**PE 20:4_22:4**

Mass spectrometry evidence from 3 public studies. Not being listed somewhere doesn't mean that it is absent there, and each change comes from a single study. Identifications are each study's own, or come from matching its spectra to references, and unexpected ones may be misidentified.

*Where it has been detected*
• basal ganglia (Mus musculus): 2 studies
• cerebellum (Mus musculus): 2 studies
• cerebral cortex (Mus musculus): 2 studies
• hippocampus (Mus musculus): 2 studies
• hypothalamus (Mus musculus): 2 studies
• medulla (Mus musculus): 2 studies
• midbrain (Mus musculus): 2 studies
• olfactory bulb (Mus musculus): 2 studies
• pons (Mus musculus): 2 studies
• thalamus (Mus musculus): 2 studies
• hippocampus (Rattus norvegicus): 1 study
• gastrocnemius muscle (Rattus norvegicus): 1 study
• heart (Rattus norvegicus): 1 study
• liver (Rattus norvegicus): 1 study
• brown adipose tissue (Rattus norvegicus): 1 study

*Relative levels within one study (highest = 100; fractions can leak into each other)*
• Mus musculus: olfactory bulb 100, hippocampus 73, hypothalamus 73, midbrain 53, down to cerebral cortex 45

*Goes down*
• 16 weeks vs 3 weeks old [cerebellum of male and female C57BL/6NCrl mice]: 3.2-fold (n=16)
• 16 weeks vs 3 weeks old [cerebral cortex of male and female C57BL/6NCrl mice]: 2.7-fold (n=16)

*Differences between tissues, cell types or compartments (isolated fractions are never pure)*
• hippocampus vs cerebral cortex [brain regions of 92-week-old wild-type C57BL/6N mice]: 1.8-fold higher (n=16)
• olfactory bulb vs cerebral cortex [brain regions of 92-week-old wild-type C57BL/6N mice]: 2.2-fold higher (n=15)